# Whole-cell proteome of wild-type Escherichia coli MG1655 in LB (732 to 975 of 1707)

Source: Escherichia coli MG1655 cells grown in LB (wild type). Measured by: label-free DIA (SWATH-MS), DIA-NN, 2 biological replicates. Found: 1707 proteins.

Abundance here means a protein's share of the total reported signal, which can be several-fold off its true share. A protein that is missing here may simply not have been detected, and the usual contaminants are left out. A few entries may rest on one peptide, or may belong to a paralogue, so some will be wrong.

732. yqcA, Flavodoxin YqcA	130 ppm
733. galE, UDP-glucose 4-epimerase	130 ppm
734. cfa, Cyclopropane-fatty-acyl-phospholipid synthase	130 ppm
735. msrC, Free methionine-R-sulfoxide reductase	130 ppm
736. pyrD, Dihydroorotate dehydrogenase (quinone)	130 ppm
737. hmp, Flavohemoprotein	130 ppm
738. pth, Peptidyl-tRNA hydrolase	130 ppm
739. nupC, Nucleoside permease NupC	130 ppm
740. cnoX, Chaperedoxin	130 ppm
741. ibpA, Small heat shock protein IbpA	130 ppm
742. tsaD, tRNA N6-adenosine threonylcarbamoyltransferase	130 ppm
743. mgsA, Methylglyoxal synthase	130 ppm
744. ttcA, tRNA-cytidine(32) 2-sulfurtransferase	130 ppm
745. xseB, Exodeoxyribonuclease 7 small subunit	130 ppm
746. atpE, ATP synthase subunit c	130 ppm
747. tmaR, Pole-localizer protein TmaR	130 ppm
748. potA, Spermidine/putrescine import ATP-binding protein PotA	130 ppm
749. trmJ, tRNA (cytidine/uridine-2'-O-)-methyltransferase TrmJ	130 ppm
750. msbA, ATP-dependent lipid A-core flippase	130 ppm
751. fdx, 2Fe-2S ferredoxin	130 ppm
752. creA, Protein CreA	130 ppm
753. yhbS, Uncharacterized N-acetyltransferase YhbS	130 ppm
754. truB, tRNA pseudouridine synthase B	130 ppm
755. dcuA, C4-dicarboxylate transporter DcuA	130 ppm
756. dppA, Dipeptide-binding protein	130 ppm
757. ygiN, Probable quinol monooxygenase YgiN	130 ppm
758. lpoA, Penicillin-binding protein activator LpoA	130 ppm
759. rpe, Ribulose-phosphate 3-epimerase	130 ppm
760. yejF/oppD, Uncharacterized ABC transporter ATP-binding protein YejF	130 ppm
761. rstA, Transcriptional regulatory protein RstA	130 ppm
762. yjbR, Uncharacterized protein YjbR	120 ppm
763. msrB, Peptide methionine sulfoxide reductase MsrB	120 ppm
764. mnmA, tRNA-specific 2-thiouridylase MnmA	120 ppm
765. zapA, Cell division protein ZapA	120 ppm
766. hscA, Chaperone protein HscA	120 ppm
767. yfcL, Uncharacterized protein YfcL	120 ppm
768. rsfS, Ribosomal silencing factor RsfS	120 ppm
769. rimP, Ribosome maturation factor RimP	120 ppm
770. ibaG, Acid stress protein IbaG	120 ppm
771. fucO, Lactaldehyde reductase	120 ppm
772. pdxH, Pyridoxine/pyridoxamine 5'-phosphate oxidase	120 ppm
773. modA, Molybdate-binding protein ModA	120 ppm
774. glgC, Glucose-1-phosphate adenylyltransferase	120 ppm
775. ygiF, Inorganic triphosphatase	120 ppm
776. mscS, Small-conductance mechanosensitive channel	120 ppm
777. yagU, Inner membrane protein YagU	120 ppm
778. pssA, CDP-diacylglycerol--serine O-phosphatidyltransferase PssA	120 ppm
779. nuoJ, NADH-quinone oxidoreductase subunit J	120 ppm
780. yoaC, Uncharacterized protein YoaC	120 ppm
781. era, GTPase Era	120 ppm
782. dxs, 1-deoxy-D-xylulose-5-phosphate synthase	120 ppm
783. rcnB, Nickel/cobalt homeostasis protein RcnB	120 ppm
784. hybA, Hydrogenase-2 operon protein HybA	120 ppm
785. mog, Molybdopterin adenylyltransferase	120 ppm
786. yeeZ, Protein YeeZ	120 ppm
787. sixA, Phosphohistidine phosphatase SixA	120 ppm
788. fucU, L-fucose mutarotase	120 ppm
789. thrA, Bifunctional aspartokinase/homoserine dehydrogenase 1	120 ppm
790. mtlA, PTS system mannitol-specific EIICBA component	120 ppm
791. hisJ, Histidine-binding periplasmic protein	120 ppm
792. yfgM, Ancillary SecYEG translocon subunit	120 ppm
793. hflX, GTPase HflX	120 ppm
794. rluC, Ribosomal large subunit pseudouridine synthase C	110 ppm
795. wzzE, ECA polysaccharide chain length modulation protein	110 ppm
796. folA, Dihydrofolate reductase	110 ppm
797. folP, Dihydropteroate synthase	110 ppm
798. proA, Gamma-glutamyl phosphate reductase	110 ppm
799. tas, Protein tas	110 ppm
800. darP, Dual-action ribosomal maturation protein DarP	110 ppm
801. engB, Probable GTP-binding protein EngB	110 ppm
802. narK, Nitrate/nitrite antiporter NarK	110 ppm
803. ykgF, Uncharacterized electron transport protein YkgF	110 ppm
804. fabR, HTH-type transcriptional repressor FabR	110 ppm
805. mlaB, Intermembrane phospholipid transport system binding protein MlaB	110 ppm
806. ligA, DNA ligase	110 ppm
807. pyrB, Aspartate carbamoyltransferase catalytic subunit	110 ppm
808. glpR, Glycerol-3-phosphate regulon repressor	110 ppm
809. cnu, OriC-binding nucleoid-associated protein	110 ppm
810. wbbK, Putative glycosyltransferase WbbK	110 ppm
811. yhhX, Uncharacterized oxidoreductase YhhX	110 ppm
812. yibL, Uncharacterized protein YibL	110 ppm
813. uspE, Universal stress protein E	110 ppm
814. ltaE, Low specificity L-threonine aldolase	110 ppm
815. cra, Catabolite repressor/activator	110 ppm
816. ihfB, Integration host factor subunit beta	110 ppm
817. pdxK, Pyridoxine/pyridoxal/pyridoxamine kinase	110 ppm
818. purH, Bifunctional purine biosynthesis protein PurH	110 ppm
819. nanK, N-acetylmannosamine kinase	110 ppm
820. usg, USG-1 protein	100 ppm
821. cysB, HTH-type transcriptional regulator CysB	100 ppm
822. lpxD, UDP-3-O-(3-hydroxymyristoyl)glucosamine N-acyltransferase	100 ppm
823. gltI, Glutamate/aspartate import solute-binding protein	100 ppm
824. deoA, Thymidine phosphorylase	100 ppm
825. sspB, Stringent starvation protein B	100 ppm
826. ytfP, Gamma-glutamylcyclotransferase family protein YtfP	100 ppm
827. sdhD, Succinate dehydrogenase hydrophobic membrane anchor subunit	100 ppm
828. lpxM, Lipid A biosynthesis myristoyltransferase	100 ppm
829. rfbC, dTDP-4-dehydrorhamnose 3,5-epimerase	100 ppm
830. yjbJ, UPF0337 protein YjbJ	100 ppm
831. rsmH, Ribosomal RNA small subunit methyltransferase H	100 ppm
832. zntA, Zinc/cadmium/lead-transporting P-type ATPase	100 ppm
833. rlmH, Ribosomal RNA large subunit methyltransferase H	100 ppm
834. pspA, Phage shock protein A	100 ppm
835. ybhG, UPF0194 membrane protein YbhG	100 ppm
836. gldA, Glycerol dehydrogenase	100 ppm
837. yaiL, Uncharacterized protein YaiL	100 ppm
838. tktB, Transketolase 2	100 ppm
839. ybeY, Endoribonuclease YbeY	100 ppm
840. mrr, Type IV methyl-directed restriction enzyme EcoKMrr	100 ppm
841. folC, Dihydrofolate synthase/folylpolyglutamate synthase	100 ppm
842. tyrB, Aromatic-amino-acid aminotransferase	100 ppm
843. dhaL, PEP-dependent dihydroxyacetone kinase, ADP-binding subunit DhaL	100 ppm
844. fldA, Flavodoxin 1	99 ppm
845. psd, Phosphatidylserine decarboxylase proenzyme	99 ppm
846. rna, Ribonuclease I	99 ppm
847. moaD, Molybdopterin synthase sulfur carrier subunit	99 ppm
848. gpsA, Glycerol-3-phosphate dehydrogenase [NAD(P)+]	98 ppm
849. ydhQ, Protein YdhQ	98 ppm
850. nfo, Endonuclease 4	98 ppm
851. mrcB, Penicillin-binding protein 1B	98 ppm
852. mltA, Membrane-bound lytic murein transglycosylase A	97 ppm
853. dhaK, PEP-dependent dihydroxyacetone kinase, dihydroxyacetone-binding subunit DhaK	97 ppm
854. yfdH, Prophage bactoprenol glucosyl transferase homolog	97 ppm
855. kdgK, 2-dehydro-3-deoxygluconokinase	97 ppm
856. ribA, GTP cyclohydrolase-2	97 ppm
857. rob, Right origin-binding protein	96 ppm
858. lolD, Lipoprotein-releasing system ATP-binding protein LolD	96 ppm
859. narP, Nitrate/nitrite response regulator protein NarP	96 ppm
860. msrA, Peptide methionine sulfoxide reductase MsrA	96 ppm
861. fadR, Fatty acid metabolism regulator protein	96 ppm
862. gabT, 4-aminobutyrate aminotransferase GabT	96 ppm
863. rlmN, Dual-specificity RNA methyltransferase RlmN	96 ppm
864. ydcL, Uncharacterized lipoprotein YdcL	96 ppm
865. mioC, Protein MioC	96 ppm
866. plsC, 1-acyl-sn-glycerol-3-phosphate acyltransferase	96 ppm
867. yehZ, Glycine betaine-binding protein YehZ	95 ppm
868. lptB, Lipopolysaccharide export system ATP-binding protein LptB	95 ppm
869. glpT, Glycerol-3-phosphate transporter	95 ppm
870. nagD, Ribonucleotide monophosphatase NagD	95 ppm
871. moaE, Molybdopterin synthase catalytic subunit	95 ppm
872. lolB, Outer-membrane lipoprotein LolB	95 ppm
873. yjjI, Uncharacterized protein YjjI	95 ppm
874. yibT, Uncharacterized protein YibT	94 ppm
875. oppD, Oligopeptide transport ATP-binding protein OppD	94 ppm
876. xthA, Exodeoxyribonuclease III	94 ppm
877. dtpB, Dipeptide and tripeptide permease B	94 ppm
878. metQ, D-methionine-binding lipoprotein MetQ	94 ppm
879. gstB, Glutathione S-transferase GstB	94 ppm
880. ftsA, Cell division protein FtsA	93 ppm
881. mfd, Transcription-repair-coupling factor	93 ppm
882. ybjX, Uncharacterized protein YbjX	93 ppm
883. thrB, Homoserine kinase	93 ppm
884. rsmA, Ribosomal RNA small subunit methyltransferase A	93 ppm
885. yeiR, Zinc chaperone YeiR	93 ppm
886. maa, Maltose O-acetyltransferase	92 ppm
887. tolQ, Tol-Pal system protein TolQ	92 ppm
888. manY, PTS system mannose-specific EIIC component	92 ppm
889. dapB, 4-hydroxy-tetrahydrodipicolinate reductase	91 ppm
890. yidA, Sugar phosphatase YidA	91 ppm
891. ybhL, Inner membrane protein YbhL	90 ppm
892. nagC, DNA-binding transcriptional dual regulator NagC	90 ppm
893. ddlB, D-alanine--D-alanine ligase B	90 ppm
894. ubiF, 3-demethoxyubiquinol 3-hydroxylase	89 ppm
895. hisB, Histidine biosynthesis bifunctional protein HisB	89 ppm
896. rlmJ, Ribosomal RNA large subunit methyltransferase J	88 ppm
897. ygjR, Uncharacterized oxidoreductase YgjR	88 ppm
898. ygfB, UPF0149 protein YgfB	88 ppm
899. ydhR, Putative monooxygenase YdhR	87 ppm
900. malF, Maltose/maltodextrin transport system permease protein MalF	86 ppm
901. ptsN, Nitrogen regulatory protein	86 ppm
902. thyA, Thymidylate synthase	86 ppm
903. malT, HTH-type transcriptional regulator MalT	86 ppm
904. dnaA, Chromosomal replication initiator protein DnaA	86 ppm
905. lolA, Outer-membrane lipoprotein carrier protein	86 ppm
906. ybaK, Cys-tRNA(Pro)/Cys-tRNA(Cys) deacylase YbaK	85 ppm
907. ybeL, Uncharacterized protein YbeL	85 ppm
908. yjjA, Uncharacterized protein YjjA	85 ppm
909. htpX, Protease HtpX	85 ppm
910. curA, NADPH-dependent curcumin reductase	85 ppm
911. gloB, Hydroxyacylglutathione hydrolase GloB	85 ppm
912. focA, Formate channel FocA	85 ppm
913. murF, UDP-N-acetylmuramoyl-tripeptide--D-alanyl-D-alanine ligase	85 ppm
914. yceB, Uncharacterized lipoprotein YceB	85 ppm
915. tcyP, L-cystine transporter TcyP	84 ppm
916. yjiM, Putative dehydratase subunit YjiM	84 ppm
917. rlpA, Endolytic peptidoglycan transglycosylase RlpA	83 ppm
918. rsmG, Ribosomal RNA small subunit methyltransferase G	83 ppm
919. yecJ, Uncharacterized protein YecJ	83 ppm
920. lexA, LexA repressor	83 ppm
921. uvrA, UvrABC system protein A	83 ppm
922. glcB, Malate synthase G	83 ppm
923. mukE, Chromosome partition protein MukE	83 ppm
924. yajL, Protein/nucleic acid deglycase 3	83 ppm
925. ytfQ, Galactofuranose-binding protein YtfQ	82 ppm
926. yejK, Nucleoid-associated protein YejK	82 ppm
927. minC, Septum site-determining protein MinC	82 ppm
928. allR, HTH-type transcriptional repressor AllR	82 ppm
929. fnr, Fumarate and nitrate reduction regulatory protein	81 ppm
930. rnlA, mRNA endoribonuclease toxin LS	81 ppm
931. yajO, 1-deoxyxylulose-5-phosphate synthase YajO	81 ppm
932. tsuB, Putative sulfur carrier protein TsuB	81 ppm
933. metJ, Met repressor	80 ppm
934. trmD, tRNA (guanine-N(1)-)-methyltransferase	80 ppm
935. evgA, DNA-binding transcriptional activator EvgA	80 ppm
936. yhiI, Uncharacterized protein YhiI	80 ppm
937. yheS, Probable ATP-binding protein YheS	79 ppm
938. mtlD, Mannitol-1-phosphate 5-dehydrogenase	79 ppm
939. dkgA, Methylglyoxal reductase DkgA	79 ppm
940. selB, Selenocysteine-specific elongation factor	79 ppm
941. glsA1, Glutaminase 1	78 ppm
942. rlmB, 23S rRNA (guanosine-2'-O-)-methyltransferase RlmB	78 ppm
943. acs, Acetyl-coenzyme A synthetase	78 ppm
944. trhP, tRNA hydroxylation protein P	78 ppm
945. rnr, Ribonuclease R	77 ppm
946. wbbJ, Putative lipopolysaccharide biosynthesis O-acetyl transferase WbbJ	77 ppm
947. thiL, Thiamine-monophosphate kinase	77 ppm
948. gutQ, Arabinose 5-phosphate isomerase GutQ	77 ppm
949. rpoS, RNA polymerase sigma factor RpoS	77 ppm
950. hybD, Hydrogenase 2 maturation protease	76 ppm
951. yaaA, DNA-binding and peroxide stress resistance protein YaaA	76 ppm
952. lepB, Signal peptidase I	76 ppm
953. nemA, N-ethylmaleimide reductase	76 ppm
954. yjaG, Uncharacterized protein YjaG	76 ppm
955. uspD, Universal stress protein D	75 ppm
956. tatB, Sec-independent protein translocase protein TatB	75 ppm
957. ynfE/ynfF, Putative dimethyl sulfoxide reductase chain YnfE	74 ppm
958. emrA, Multidrug export protein EmrA	74 ppm
959. ygiB, UPF0441 protein YgiB	74 ppm
960. rsgA, Small ribosomal subunit biogenesis GTPase RsgA	74 ppm
961. azoR, FMN-dependent NADH:quinone oxidoreductase	74 ppm
962. zapD, Cell division protein ZapD	74 ppm
963. cysE, Serine acetyltransferase	74 ppm
964. mglA, Galactose/methyl galactoside import ATP-binding protein MglA	74 ppm
965. mutS, DNA mismatch repair protein MutS	74 ppm
966. ribB, 3,4-dihydroxy-2-butanone 4-phosphate synthase	73 ppm
967. waaF, Lipopolysaccharide heptosyltransferase 2	73 ppm
968. oppB, Oligopeptide transport system permease protein OppB	73 ppm
969. ispH, 4-hydroxy-3-methylbut-2-enyl diphosphate reductase	73 ppm
970. lysC, Lysine-sensitive aspartokinase 3	73 ppm
971. proP, Proline/betaine transporter	73 ppm
972. yrdA, Protein YrdA	73 ppm
973. wecB, UDP-N-acetylglucosamine 2-epimerase	73 ppm
974. yiaF, Uncharacterized protein YiaF	72 ppm
975. fhuA, Ferrichrome outer membrane transporter/phage receptor	72 ppm